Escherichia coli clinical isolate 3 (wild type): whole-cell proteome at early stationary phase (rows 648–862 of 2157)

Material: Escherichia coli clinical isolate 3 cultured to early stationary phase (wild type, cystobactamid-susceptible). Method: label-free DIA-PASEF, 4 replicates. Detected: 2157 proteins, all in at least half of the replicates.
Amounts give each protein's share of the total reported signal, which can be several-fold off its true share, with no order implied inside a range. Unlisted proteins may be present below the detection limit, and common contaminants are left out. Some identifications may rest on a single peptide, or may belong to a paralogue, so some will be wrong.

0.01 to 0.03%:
acrB – Multidrug efflux pump subunit AcrB
acuI – Probable acrylyl-CoA reductase AcuI
adk – Adenylate kinase
alaA – Glutamate-pyruvate aminotransferase AlaA
alaC – Glutamate-pyruvate aminotransferase AlaC
ansA – L-asparaginase 1
appC – Cytochrome bd-II ubiquinol oxidase subunit 1
apt – Adenine phosphoribosyltransferase
arnB – UDP-4-amino-4-deoxy-L-arabinose--oxoglutarate aminotransferase
aroG – Phospho-2-dehydro-3-deoxyheptonate aldolase, Phe-sensitive
aroK – Shikimate kinase 1
avtA – Valine--pyruvate aminotransferase
baeR – Transcriptional regulatory protein BaeR
bamC – Outer membrane protein assembly factor BamC
barA – Signal transduction histidine-protein kinase BarA
bioD2 – ATP-dependent dethiobiotin synthetase BioD 2
cbpA – Curved DNA-binding protein
cdd – Cytidine deaminase
cfa – Cyclopropane-fatty-acyl-phospholipid synthase
clpP – ATP-dependent Clp protease proteolytic subunit
cmk – Cytidylate kinase
cpxR – Transcriptional regulatory protein CpxR
crfC – Clamp-binding protein CrfC
cspA – Cold shock protein CspA
cysI – Sulfite reductase [NADPH] hemoprotein beta-component
deoA – Thymidine phosphorylase
dhaK – PEP-dependent dihydroxyacetone kinase, dihydroxyacetone-binding subunit DhaK
dnaJ – Chaperone protein DnaJ
dolP – Outer membrane lipoprotein DolP
dut – Deoxyuridine 5'-triphosphate nucleotidohydrolase
ecnB – Entericidin B
envC – Murein hydrolase activator EnvC
exuR – Exu regulon transcriptional regulator
fabA – 3-hydroxydecanoyl-[acyl-carrier-protein] dehydratase
fabH – Beta-ketoacyl-[acyl-carrier-protein] synthase III
fadR – Fatty acid metabolism regulator protein
fbp – Fructose-1,6-bisphosphatase class 1
fdhD – Sulfur carrier protein FdhD
fepE – Ferric enterobactin transport protein FepE
fliC – Flagellin
fmt – Methionyl-tRNA formyltransferase
folD – Bifunctional protein FolD
fpr – Flavodoxin/ferredoxin--NADP reductase
fsaA – Fructose-6-phosphate aldolase 1
ftsE – Cell division ATP-binding protein FtsE
ftsP – Cell division protein FtsP
ftsZ – Cell division protein FtsZ
galF – UTP--glucose-1-phosphate uridylyltransferase
galP – Galactose-proton symporter
galT – Galactose-1-phosphate uridylyltransferase
ghrA – Glyoxylate/hydroxypyruvate reductase A
glgP – Glycogen phosphorylase
glnE – Bifunctional glutamine synthetase adenylyltransferase/adenylyl-removing enzyme
glpA – Anaerobic glycerol-3-phosphate dehydrogenase subunit A
glpT – Glycerol-3-phosphate transporter
glpX – Fructose-1,6-bisphosphatase 1 class 2
glrR – Transcriptional regulatory protein GlrR
gltL – Glutamate/aspartate import ATP-binding protein GltL
gmk – Guanylate kinase
gnsA – Protein GnsA
gor – Glutathione reductase
gpmB – Probable phosphoglycerate mutase GpmB
greA – Transcription elongation factor GreA
grxC – Glutaredoxin 3
gshB – Glutathione synthetase
guaA – GMP synthase [glutamine-hydrolyzing]
hemX – Protein HemX
hisC – Histidinol-phosphate aminotransferase
hisG – ATP phosphoribosyltransferase
hldD – ADP-L-glycero-D-manno-heptose-6-epimerase
hldE – Bifunctional protein HldE
hrpA – ATP-dependent RNA helicase HrpA
hslO – 33 kDa chaperonin
hslR – Heat shock protein 15
hspQ – Heat shock protein HspQ
htpX – Protease HtpX
hypE – Carbamoyl dehydratase HypE
ibpA – Small heat shock protein IbpA
iclR – Transcriptional repressor IclR
insL1/insL2/insL3 – Putative transposase InsL for insertion sequence element IS186A
iscU – Iron-sulfur cluster assembly scaffold protein IscU
kbp – Potassium binding protein Kbp
kdgR – HTH-type transcriptional regulator KdgR
lamB – Maltoporin
ldcC – Constitutive lysine decarboxylase
lexA – LexA repressor
lolB – Outer-membrane lipoprotein LolB
lplA – Lipoate-protein ligase A
malE – Maltose/maltodextrin-binding periplasmic protein
malT – HTH-type transcriptional regulator MalT
map – Methionine aminopeptidase
marA – Multiple antibiotic resistance protein MarA
matP – Macrodomain Ter protein
mdoH – Glucans biosynthesis glucosyltransferase H
mepM – Murein DD-endopeptidase MepM
metG – Methionine--tRNA ligase
metH – Methionine synthase
metJ – Met repressor
metL – Bifunctional aspartokinase/homoserine dehydrogenase 2
mlaF – Intermembrane phospholipid transport system ATP-binding protein MlaF
mnmE – tRNA modification GTPase MnmE
mnmG – tRNA uridine 5-carboxymethylaminomethyl modification enzyme MnmG
moaB – Molybdenum cofactor biosynthesis protein B
mpl – UDP-N-acetylmuramate--L-alanyl-gamma-D-glutamyl-meso-2,6-diaminoheptandioate ligase
mprA – Transcriptional repressor MprA
mreC – Cell shape-determining protein MreC
msbA – ATP-dependent lipid A-core flippase
msyB – Acidic protein MsyB
mtlA – PTS system mannitol-specific EIICBA component
mtnN – 5'-methylthioadenosine/S-adenosylhomocysteine nucleosidase
mug – G/U mismatch-specific DNA glycosylase
nadC – Nicotinate-nucleotide pyrophosphorylase [carboxylating]
nadE – NH(3)-dependent NAD(+) synthetase
nagD – Ribonucleotide monophosphatase NagD
nanE – Putative N-acetylmannosamine-6-phosphate 2-epimerase
nuoI – NADH-quinone oxidoreductase subunit I
orn – Oligoribonuclease
panB – 3-methyl-2-oxobutanoate hydroxymethyltransferase
patD – Gamma-aminobutyraldehyde dehydrogenase
patZ – Peptidyl-lysine N-acetyltransferase PatZ
pdxB – Erythronate-4-phosphate dehydrogenase
pdxJ – Pyridoxine 5'-phosphate synthase
pepQ – Xaa-Pro dipeptidase
pfkB – ATP-dependent 6-phosphofructokinase isozyme 2
phnC – Phosphonates import ATP-binding protein PhnC
pntA – NAD(P) transhydrogenase subunit alpha
ppa – Inorganic pyrophosphatase
ppiB – Peptidyl-prolyl cis-trans isomerase B
ppk – Polyphosphate kinase
ppx – Exopolyphosphatase
prc – Tail-specific protease
preA – NAD-dependent dihydropyrimidine dehydrogenase subunit PreA
prfB – Peptide chain release factor RF2
proA – Gamma-glutamyl phosphate reductase
pspE – Thiosulfate sulfurtransferase PspE
pth – Peptidyl-tRNA hydrolase
ptrA – Protease 3
ptsH – Phosphocarrier protein HPr
purH – Bifunctional purine biosynthesis protein PurH
puuR – HTH-type transcriptional regulator PuuR
pyrB – Aspartate carbamoyltransferase catalytic subunit
pyrC – Dihydroorotase
pyrF – Orotidine 5'-phosphate decarboxylase
rapA – RNA polymerase-associated protein RapA
rcsB – Transcriptional regulatory protein RcsB
recG – ATP-dependent DNA helicase RecG
recJ – Single-stranded-DNA-specific exonuclease RecJ
rimM – Ribosome maturation factor RimM
rlmF – Ribosomal RNA large subunit methyltransferase F
rlmG – Ribosomal RNA large subunit methyltransferase G
rlpA – Endolytic peptidoglycan transglycosylase RlpA
rnb – Exoribonuclease 2
rng – Ribonuclease G
rnpA – Ribonuclease P protein component
rob – Right origin-binding protein
rpmA – Large ribosomal subunit protein bL27
rpmI – Large ribosomal subunit protein bL35
rraB – Regulator of ribonuclease activity B
rsmA – Ribosomal RNA small subunit methyltransferase A
rsmB – Ribosomal RNA small subunit methyltransferase B
rsmD – Ribosomal RNA small subunit methyltransferase D
secF – Protein translocase subunit SecF
slt – Soluble lytic murein transglycosylase
smpB – SsrA-binding protein
smrB – Ribosome rescue factor SmrB
spoT – Bifunctional (p)ppGpp synthase/hydrolase SpoT
ssb – Single-stranded DNA-binding protein
tam – Trans-aconitate 2-methyltransferase
thiI – tRNA sulfurtransferase
thrP – Threonine/serine transporter ThrP
thyA – Thymidylate synthase
tolQ – Tol-Pal system protein TolQ
trmL – tRNA (cytidine(34)-2'-O)-methyltransferase
trpB – Tryptophan synthase beta chain
ubiE – Ubiquinone/menaquinone biosynthesis C-methyltransferase UbiE
ubiF – 3-demethoxyubiquinol 3-hydroxylase
ubiI – 2-octaprenylphenol hydroxylase
ugpQ – Glycerophosphodiester phosphodiesterase, cytoplasmic
uidR – HTH-type transcriptional regulator UidR
usg – USG-1 protein
uvrC – UvrABC system protein C
wecG – UDP-N-acetyl-D-mannosaminuronic acid transferase
yaaA – DNA-binding and peroxide stress resistance protein YaaA
yafC – Uncharacterized HTH-type transcriptional regulator YafC
yajG – Uncharacterized lipoprotein YajG
ycbX – Uncharacterized protein YcbX
ycdY – Chaperone protein YcdY
ycfH – Uncharacterized metal-dependent hydrolase YcfH
ycgB – Uncharacterized protein YcgB
ydbK – Probable pyruvate-flavodoxin oxidoreductase
ydcY – Uncharacterized protein YdcY
ydfJ – Putative transporter YdfJ
ydhR – Putative monooxygenase YdhR
yeaH – UPF0229 protein YeaH
yeeR – Inner membrane protein YeeR
yegP – UPF0339 protein YegP
yfcG – Disulfide-bond oxidoreductase YfcG
ygcU – Uncharacterized FAD-linked oxidoreductase YgcU
ygdG – Flap endonuclease Xni
ygfZ – tRNA-modifying protein YgfZ
ygiF – Inorganic triphosphatase
yhhX – Uncharacterized oxidoreductase YhhX
yhiI – Uncharacterized protein YhiI
yidC – Membrane protein insertase YidC
yjbQ – UPF0047 protein YjbQ
yjgM – Uncharacterized N-acetyltransferase YjgM
yjjI – Uncharacterized protein YjjI
yjjV – Uncharacterized metal-dependent hydrolase YjjV
ykgF – Uncharacterized electron transport protein YkgF
ynfE – Putative dimethyl sulfoxide reductase chain YnfE
ynjB – Protein YnjB
ypfJ – Uncharacterized protein YpfJ
yqjE – Inner membrane protein YqjE
yraR – Putative NAD(P)-binding protein YraR
zipA – Cell division protein ZipA